Title: Homo sapiens Iron-sulfur cluster co-chaperone protein HscB (HSCB)

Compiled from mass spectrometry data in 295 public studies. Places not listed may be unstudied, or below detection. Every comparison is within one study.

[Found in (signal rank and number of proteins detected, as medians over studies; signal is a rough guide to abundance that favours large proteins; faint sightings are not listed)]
cardiac organoids — #820 of 6600 (1 study)
adrenal gland — #1600 of 6300 (1 study)
HEK293 Flp-In cells — #2100 of 8400 (1 study)
germinal vesicle oocytes — #2000 of 6000 (1 study)
HEK293T cells (Homo sapiens with Severe acute respiratory syndrome coronavirus 2) — #1900 of 5200 (1 study)
heart — #1800 of 4200 (1 study)
bone marrow plasma cells — #2000 of 4900 (2 studies, 1900 to 2100)
heart left ventricle — #2300 of 6800 (2 studies, 1700 to 3000)
2-cell embryo — #2200 of 6100 (1 study)
primary hepatocytes — #2100 of 5400 (2 studies, 1700 to 2500)
occipital artery — #1900 of 4200 (1 study)
hepatocytes — #2100 of 5100 (3 studies, 1600 to 3000)
left ventricle — #2200 of 5600 (4 studies, 2000 to 3000)
Hep3B2.1-7 cells — #2500 of 6600 (1 study)
cultured adipocytes — #2600 of 6000 (1 study)
sperm — #2700 of 6800 (2 studies, 2700 to 2800)
MCF7 cells — #2700 of 6500 (16 studies, middle half 2400 to 3100)
Huh7 cells (Homo sapiens with MERS coronavirus) — #2800 of 6900 (1 study)
left atrium — #2500 of 5300 (1 study)
AML cells — #2700 of 6300 (2 studies, 2200 to 3200)
IMR-90 cells — #3000 of 7500 (1 study)
liver — #2600 of 5600 (8 studies, middle half 2400 to 2800)
right atrium — #2500 of 5200 (2 studies, 2500 to 2600)
stem cell-derived islets — #2400 of 4700 (1 study)
myocardium — #2800 of 6000 (1 study)
bone marrow mesenchymal stem cells — #2700 of 5500 (2 studies, 1200 to 4100)
interventricular septum — #2700 of 5400 (1 study)
DLD-1 cells — #3600 of 9300 (2 studies, 1000 to 6100)
head and neck squamous cell carcinoma tumor — #3600 of 9200 (1 study)
Huh7 cells (Homo sapiens with SARS coronavirus) — #3000 of 6500 (1 study)
Hs 578T cells — #2900 of 5800 (1 study)
mammary xenograft tumor (Homo sapiens with Mus musculus) — #3400 of 8100 (1 study)
Huh7 cells — #3400 of 7500 (8 studies, middle half 2900 to 4400)
vertebra bone marrow — #2900 of 5400 (1 study)
DAOY cells — #3300 of 7000 (1 study)
SNU-423 cells — #3300 of 6600 (1 study)
temporal artery — #2600 of 4200 (1 study)
KM12C cells — #3300 of 6800 (1 study)
SiHa cells (Homo sapiens with Human papillomavirus type 16) — #2500 of 3900 (1 study)
LNCaP cells — #3300 of 6600 (3 studies, 2200 to 5200)
H1299 cells — #3600 of 7500 (2 studies, 2500 to 4700)
blastocyst — #3200 of 5800 (1 study)
iPSC-derived neurons — #3400 of 6600 (1 study)
retinal pigment epithelium — #3500 of 7100 (1 study)
lung adenocarcinoma cells — #3500 of 7100 (2 studies, 2100 to 4900)
granulosa cells — #2800 of 4600 (1 study)
T-REx-293 cells — #4000 of 8900 (1 study)
A431 cells — #3800 of 7900 (3 studies, 820 to 5500)
VCaP cells — #3600 of 7100 (1 study)
hESC-derived organoids — #3600 of 7200 (1 study)
differentiated neural progenitor cells — #3300 of 5900 (1 study)
MCF7 and T47D cells — #3700 of 7400 (1 study)
BE(2)-C cells — #3700 of 7400 (1 study)
HEK293T cells — #3600 of 7000 (19 studies, middle half 2400 to 4600)
BT-474 cells — #3900 of 8000 (2 studies, 3100 to 4600)
lymphoma cell lines — #4200 of 9100 (1 study)
kidney tubulointerstitium — #3600 of 6800 (1 study)
HFFF-TERT fibroblasts (Homo sapiens with human cytomegalovirus) — #3800 of 7300 (1 study)
pelvis bone marrow — #3300 of 5500 (1 study)
peripheral blood mononuclear cells — #3400 of 5900 (2 studies, 2700 to 4200)
pancreatic cancer cells — #3400 of 5900 (2 studies, 1900 to 5000)
jejunal enterocytes — #3500 of 6200 (1 study)
Ramos cells — #3700 of 6700 (2 studies, 3400 to 4000)
low-grade serous ovarian carcinoma cell lines — #3300 of 5500 (1 study)
GSC456 glioblastoma stem cells — #3800 of 7000 (1 study)
liver spheroids — #3500 of 5900 (1 study)
22Rv1 cells — #3500 of 6000 (3 studies, 2300 to 3800)
osteosarcoma cells — #3900 of 7100 (1 study)
pericytes (Homo sapiens with Severe acute respiratory syndrome coronavirus 2) — #3700 of 6500 (1 study)
transplanted colon organoids — #3800 of 6700 (1 study)
pericytes (Homo sapiens with Human immunodeficiency virus 1 with Severe acute respiratory syndrome coronavirus 2) — #3700 of 6500 (1 study)
kidney cortex — #3600 of 6200 (1 study)
MDA-MB-231 cells — #4500 of 9300 (5 studies, 1600 to 4900)
VL-17A cells — #3700 of 6100 (1 study)
prostate cancer cells — #4600 of 9600 (1 study)
giant cell tumor of bone cells — #3900 of 7000 (1 study)
HEK293 cells — #4000 of 7100 (24 studies, middle half 3500 to 4900)
RKO cells — #4000 of 7100 (4 studies, 2400 to 4100)
PC-3 cells — #4100 of 7500 (5 studies, 3000 to 5300)
iPSC-derived cardiomyocytes — #4400 of 8500 (2 studies, 3300 to 5400)
EBC-1 cells — #4000 of 7100 (1 study)
HFFF-TERT fibroblasts (Homo sapiens with Human betaherpesvirus 5) — #4200 of 7800 (1 study)
colon — #3600 of 5800 (2 studies, 2600 to 4700)
iPSC-derived retinal pigment epithelium — #4200 of 7600 (1 study)
leukemic stem/progenitor cells — #4200 of 7800 (1 study)
HepG2 cells — #4400 of 8200 (8 studies, middle half 3800 to 4800)
HMy2.C1R cells — #4200 of 7700 (1 study)
induced pluripotent stem cells — #4300 of 8000 (6 studies, 4100 to 6400)
choroid plexus organoids — #3900 of 6300 (1 study)
NCI-H1975 cells — #4300 of 7900 (1 study)
melanoma cells — #4200 of 7400 (1 study)
kidney — #3900 of 6400 (1 study)
osteoblasts — #4100 of 7100 (1 study)
colon organoids — #4300 of 7500 (1 study)
KM12SM cells — #4000 of 6700 (1 study)
Flp-In 293 cells — #4300 of 7700 (1 study)
fibroblasts (Homo sapiens with Human betaherpesvirus 5) — #4100 of 6900 (1 study)
mobilized peripheral blood CD34+ cells — #4500 of 8300 (1 study)
frontal cortex — #3700 of 5500 (2 studies, 2900 to 4600)
A549 cells (Homo sapiens with Influenza A virus) — #4700 of 8800 (2 studies, 4500 to 4900)
OV231 cells — #4300 of 7200 (1 study)
iPSC-derived cardiac cells — #4200 of 6800 (1 study)
SK-N-BE(2) cells — #3800 of 5600 (1 study)
prostate cancer organoids — #4300 of 7100 (1 study)
OVCAR-3 cells — #4700 of 8700 (2 studies, 3200 to 6200)
A549 cells — #4500 of 7900 (9 studies, middle half 3200 to 5200)
T47D cells — #4200 of 6900 (1 study)
MOLM-13 cells — #4200 of 6600 (2 studies, 2000 to 6400)
medulloblastoma — #4700 of 8200 (1 study)
CD4+ T cells — #4500 of 7700 (1 study)
medulloblastoma tumor — #4700 of 8300 (1 study)
HAP1 cells — #4400 of 7400 (4 studies, 3700 to 5200)
jejunal mucosa — #4200 of 6400 (1 study)
MIA PaCa-2 cells — #4500 of 7300 (2 studies, 3800 to 5100)
OVCAR-8 cells — #4000 of 6000 (1 study)
SUM159PT cells — #4400 of 7200 (1 study)
SK-N-BE(2) cells (Homo sapiens with Human alphaherpesvirus 3) — #3900 of 5600 (1 study)
HCT116 cells — #4700 of 8100 (6 studies, 2900 to 5400)
BT-549 cells — #4500 of 7200 (2 studies, 4100 to 4900)
HaCaT cells (Homo sapiens with Human alphaherpesvirus 1) — #4000 of 5800 (1 study)
cerebral organoids — #4100 of 6100 (1 study)
ovarian clear cell carcinoma cells — #4100 of 6100 (1 study)
HaCaT cells — #4600 of 7500 (4 studies, 1100 to 4800)
Calu-3 cells (Homo sapiens with Severe acute respiratory syndrome coronavirus 2) — #4600 of 7400 (2 studies, 4400 to 4700)
SW620 cells — #4600 of 7300 (2 studies, 3700 to 5400)
THP-1 macrophages (Homo sapiens with Vaccinia virus) — #4500 of 7200 (1 study)
pericytes — #4300 of 6500 (1 study)
TEX cells — #4400 of 6800 (1 study)
PEO1 cells — #4200 of 6300 (1 study)
mesangial cells — #4400 of 6800 (1 study)
colon goblet cells — #4400 of 6800 (1 study)
SK-MEL-28 cells — #5600 of 11000 (1 study)
cancer cell lines — #4500 of 6900 (2 studies, 4000 to 5000)
KBM-7 cells — #4700 of 7500 (1 study)
U937 cells — #4500 of 6800 (2 studies, 4100 to 4900)
A2780 cells — #4600 of 7300 (1 study)
GAMG cells — #4400 of 6600 (1 study)
A375 cells — #4200 of 6100 (1 study)
RC-K8 cells — #4800 of 7800 (1 study)
iPSC-derived midbrain progenitor cells — #4500 of 6700 (1 study)
Calu-3 cells — #4700 of 7400 (2 studies, 4400 to 5100)
cancer-associated fibroblasts — #4500 of 6700 (2 studies, 4200 to 4700)
GP2d cells — #4500 of 6700 (1 study)
mesenchymal stem cells — #4600 of 7200 (2 studies, 4600 to 4700)
LP-1 cells — #5000 of 8100 (1 study)
exocrine pancreas — #4500 of 6700 (1 study)
U2OS cells — #4900 of 7800 (6 studies, 3600 to 5600)
pancreatic islets — #4600 of 6900 (1 study)
Huh7 cells (Homo sapiens with Severe acute respiratory syndrome coronavirus 2) — #4900 of 7600 (1 study)
microglia — #4800 of 7200 (1 study)
umbilical vein endothelial cells — #4500 of 6500 (1 study)
prefrontal cortex — #5200 of 8500 (1 study)
293T cells — #4900 of 7600 (1 study)
NCI-H2030 cells — #5000 of 7900 (1 study)
ovarian tumor — #5400 of 8900 (1 study)
K562 cells — #4900 of 7500 (5 studies, 2300 to 5900)
iPSC-derived macrophages — #5400 of 9100 (1 study)
skin organoid epidermis — #4800 of 7100 (1 study)
induced neurons — #5000 of 7600 (3 studies, 3600 to 6200)
THP-1 macrophages — #4800 of 7100 (1 study)
breast tumor — #4700 of 6700 (1 study)
colorectal tumor — #5700 of 10000 (1 study)
293T cells (Homo sapiens with Severe acute respiratory syndrome coronavirus 2) — #5000 of 7600 (1 study)
NCI-H660 cells — #5600 of 9500 (1 study)
LPS141 cells — #5200 of 8200 (1 study)
endothelial colony forming cells — #5300 of 8300 (1 study)
H441 cells — #5000 of 7600 (1 study)
lung — #5900 of 9800 (2 studies, 5100 to 6700)
renal proximal tubular epithelial cells — #5200 of 7500 (1 study)
JJN-3 cells — #5500 of 8400 (1 study)
renal proximal tubular epithelial cells (Homo sapiens with BK polyomavirus) — #5200 of 7500 (1 study)
cardiac endothelial cells — #5500 of 8400 (1 study)
SW480 cells — #5500 of 8200 (4 studies, 3700 to 6200)
1321N1 cells — #6300 of 11000 (1 study)
liver endothelial cells — #5600 of 8400 (1 study)
aortic endothelial cells — #5600 of 8600 (1 study)
lung endothelial cells — #5600 of 8500 (1 study)
HT-1080 cells — #5800 of 8900 (1 study)
MM.1S cells — #5600 of 8300 (1 study)
NCI-H929 cells — #5700 of 8500 (1 study)
SH-SY5Y cells — #6000 of 9400 (4 studies, 5100 to 6400)
Merkel cell carcinoma xenograft tumor (Homo sapiens with Mus musculus) — #6500 of 11000 (1 study)
MDA-MB-468 cells — #6500 of 11000 (1 study)
blood outgrowth endothelial cells — #5800 of 8300 (1 study)
kidney endothelial cells — #5900 of 8500 (1 study)
LS180 cells — #6700 of 11000 (1 study)
kidney tubular epithelial cells — #6300 of 9200 (1 study)
embryoid bodies — #6500 of 9500 (1 study)

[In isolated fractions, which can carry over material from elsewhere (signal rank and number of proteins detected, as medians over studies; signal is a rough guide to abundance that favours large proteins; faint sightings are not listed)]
HEK293T cells, microsomes — #1600 of 5600 (1 study)

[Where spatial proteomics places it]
mitochondrion — NCI-H1975 cells, NCI-H2009 cells, Flp-In 293 cells, MRC-5 cells, fibroblasts, U2OS cells, liver, HEK293 cells, SGBS adipocytes

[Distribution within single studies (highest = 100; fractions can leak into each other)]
MCF7 cells 100, SK-BR-3 cells 90, LCC2 cells 84, BT-549 cells 74, down to HCC1187 cells 52
HCC1419 cells 100, MCF7 cells 95, HCC1143 cells 60, CAL-51 cells 58, down to HCC38 cells 40
MDA-MB-453 cells 100, BT-549 cells 79, HCC1937 cells 76, SUM185PE cells 60, down to HCC2157 cells 50
Kasumi-10 cells 100, MN-60 cells 93, COG-LL-356h cells 91, NALM-16 cells 83, down to PF-382 cells 42
HEK293T cells 100, SK-N-AS cells 90, CAL-33 cells 52, Jurkat cells 21
Hep3B cells 100, HepG2 cells 80, HLE cells 80, PLC/PRF/5 cells 70, down to SNU-387 cells 12
MCF7 cells 100, NCI-H1975 cells 63, NCI-H2030 cells 41, LPS141 cells 39, down to SK-MEL-2 cells 21
Hep3B cells 100, HepG2 cells 80, HLE cells 79, PLC/PRF/5 cells 69, down to SNU-387 cells 12

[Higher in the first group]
human 22Rv1 prostate cancer cells vs human RWPE-1 benign prostate epithelial cells; 22Rv1 prostate cancer cells vs benign RWPE-1 cells, both in MEM: 4.4× (n=3)
cultured human cells; covalent PIN1 inhibitor CL41 vs DMSO: 1.4× (n=2)
normal human dermal fibroblasts cultured in vitro; conversion into adipocyte-like cells vs non-converted fibroblasts: 4.8× (n=6)
laser-microdissected epithelial cells from human fallopian tube lesions and high-grade serous carcinoma; invasive carcinoma vs FOXJ1-negative epithelium: 1.5× (n=6)
human HEK293 wild-type cells; hypoxia (1% O2, 1 week) vs normoxia (21% O2): 3.5× (n=3)
human HFF-1 foreskin fibroblasts; HCMV infection (72 h) vs mock, in wild-type cells: 1.9× (n=4)
human HMC3 microglial cells; narciclasine (24 h) vs DMSO: 2.6× (n=3)
human HMC3 microglial cells; Torin2 (24 h) vs DMSO: 2.8× (n=3)
proliferative early-passage human IMR90 lung fibroblasts; Inflachromene (5 days) vs untreated: 2.7× (n=3)
human induced pluripotent stem cells 201B7 vs human dermal fibroblasts HDF1388 in culture; iPSC 201B7 vs parental dermal fibroblasts: 1.8× (n=3)
human Ff-I01 iPSCs differentiated into hepatocyte-like cells in 2D culture; day 13 of differentiation vs day 0 iPSCs: 1.7× (n=3)
human Ff-I01 iPSCs differentiated into hepatocyte-like cells in 2D culture; day 17 of differentiation vs day 0 iPSCs: 4× (n=2)
human Ff-I01 iPSCs differentiated into hepatocyte-like cells in 2D culture; day 21 of differentiation vs day 0 iPSCs: 3.3× (n=3)
human LNCaP prostate cancer cells vs human RWPE-1 benign prostate epithelial cells; LNCaP prostate cancer cells vs benign RWPE-1 cells, both in MEM: 5× (n=3)
human MM.1S multiple myeloma cells; E14 (1 µM, 18 h) vs DMSO: 2× (n=4)
pancreatic cells differentiated in vitro from human embryonic stem cell line HUES8; day 59 duct-like organoids vs day 13 pancreatic progenitors: 1.6× (n=3)
human PaTu-8902 pancreatic cancer cells; 5 uM brequinar (7 days) vs DMSO: 1.4× (n=3)
human PC3 prostate cancer cells vs human RWPE-1 benign prostate epithelial cells; PC3 prostate cancer cells vs benign RWPE-1 cells, both in MEM: 3× (n=3)
in vitro differentiated human SGBS adipocytes; rosiglitazone vs DMSO (8 days): 1.6× (n=3)
in vitro differentiated human SGBS adipocytes; 10 µM TBBPA vs DMSO (8 days): 1.6× (n=4)
in vitro differentiated human SGBS adipocytes; 10 µM TBBPS vs DMSO (8 days): 1.8× (n=4)
human SH-SY5Y neuroblastoma cells; differentiated vs undifferentiated, wild type: 2.8× (n=3)
human SH-SY5Y neuroblastoma cells; differentiation for 10 days vs undifferentiated, wild type: 1.8× (n=3)
vastus lateralis skeletal muscle of adult men; long-term endurance training vs untrained, in men: 1.3× (n=9)
PMA-differentiated human THP-1 macrophages; MVA infection (12 h) vs mock-infected (12 h): 1.4× (n=2)
PMA-differentiated human THP-1 macrophages; MVA infection with cytosine arabinoside (12 h) vs mock-infected (12 h): 1.3× (n=2)
human U1 promonocytic cells latently infected with HIV-1; DON vs untreated: 1.4× (n=3)
human U1 promonocytic cells latently infected with HIV-1; DON plus prostratin vs untreated: 1.4× (n=3)
human U251 glioblastoma cells under continuous temozolomide treatment; temozolomide for 3 days vs untreated: 1.5× (n=5)
human U251 glioblastoma cells under continuous temozolomide treatment; temozolomide for 6 days vs untreated: 2.3× (n=5)
human U251 glioblastoma cells under continuous temozolomide treatment; temozolomide for 10 days vs untreated: 1.8× (n=5)
human U937 promonocytic cells; DON plus prostratin vs untreated: 1.3× (n=3)
human WERI-RB1 retinoblastoma cells; etoposide-resistant WERI-ETOR vs parental WERI-RB1: 1.6× (n=5)

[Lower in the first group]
primary B cells isolated from human peripheral blood and cultured; EBV infection (2 days) vs uninfected: 1.4× (n=3)
primary B cells isolated from human peripheral blood and cultured; EBV infection (4 days) vs uninfected: 1.8× (n=3)
primary B cells isolated from human peripheral blood and cultured; EBV infection (7 days) vs uninfected: 1.7× (n=3)
primary B cells isolated from human peripheral blood and cultured; EBV infection (14 days) vs uninfected: 1.6× (n=3)
colorectal carcinoma tissue vs colorectal adenoma tissue; colorectal cancer vs adenoma: 1.9× (n=30)
human DU145 prostate cancer cells; GC7 vs untreated: quantified only in DU145 control (n=3)
embryoid bodies differentiated from human hi12 iPSCs vs human hi12 induced pluripotent stem cells; embryoid bodies vs iPSCs: 1.3× (n=3)
embryoid bodies differentiated from human HS980 embryonic stem cells vs human HS980 embryonic stem cells; embryoid body differentiation vs undifferentiated stem cells: 1.4× (n=3)
frontal cortex tissue homogenates from human donors; Alzheimer's disease (Braak 4-6) vs non-demented controls (Braak 0-3): 1.8× (n=30)
frontal cortex tissue homogenates from human donors; cerebral amyloid angiopathy vs non-demented controls (Braak 0-3): 1.9× (n=5)
human HEK293 cells; ATP5F1B knockout vs wild type: 1.9× (n=3)
human HEK293T cells; chronic heat stress 39 °C for 4 days vs 37 °C, wild type: 1.7× (n=3)
human induced pluripotent stem cells differentiated into keratinocytes in culture; day 17 of differentiation vs day 0: 1.8× (n=5)
human MCF-7 breast cancer cells FACS-sorted from 3D spheroids; co-culture with neural progenitor cells vs spheroids alone: 2.6× (n=4)
human MCF7 breast cancer cells; tamoxifen-resistant (TAMR) cells with 4-hydroxytamoxifen vs parental cells in normal medium: 1.6× (n=3)

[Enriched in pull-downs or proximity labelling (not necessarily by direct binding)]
streptavidin pull-downs of biotin-labelled proteins from human HEK293 cells expressing mitochondrial matrix-targeted APEX2; MTS-APEX2 labelling pull-down vs negative control: quantified only in MTS-APEX2 (n=3)
antibody-guided proximity-labeling pull-downs from human HEK293T cells; anti-SSBP1 antibody vs control IgG: quantified only in SSBP1 antibody (n=3)
antibody-guided proximity-labeling pull-downs from human HEK293T cells; anti-TOMM20 antibody vs control IgG: 5.9× (n=3)
anti-GFP co-IPs from human HEK293T cells expressing eGFP-tagged proteins; P525L eGFP-FUS co-IP vs FLAG-eGFP control co-IP: quantified only in P525L FUS (n=3)
Af1521 macrodomain pull-downs from human HEK293T cells expressing YFP-PARP14 vs empty control-bead pull-downs from human HEK293T cells expressing YFP-PARP14; Af1521 beads vs empty beads, with wild-type PARP14 expressed: quantified only in WT Af1521 (n=5, technical repeats)
anti-His pull-downs from human HEK293T Flp-In T-REx cells after DSP cross-linking and digitonin lysis; AFG3L2-His pull-down vs cells without His-tagged bait: 4.2× (n=4)
streptavidin pull-downs from human cells with doxycycline-induced NRAS Q61R expression after 14 days of senescence induction; 673A-Ald probe pull-down vs DMSO no-probe control: quantified only in 673A-Ald probe (n=4)

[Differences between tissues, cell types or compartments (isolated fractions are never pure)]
Homo sapiens CD4+ T cells; membrane/organelle fraction vs cytosol, resting cells: 3.5× higher (n=3)
Homo sapiens; HepG2 cells vs PH5CH hepatocytes: 1.7× higher (n=3)
Homo sapiens; HLE cells vs PH5CH hepatocytes: 1.9× higher (n=3)
Homo sapiens; liver sinusoidal endothelial cells vs hepatocytes: 11× lower (n=3)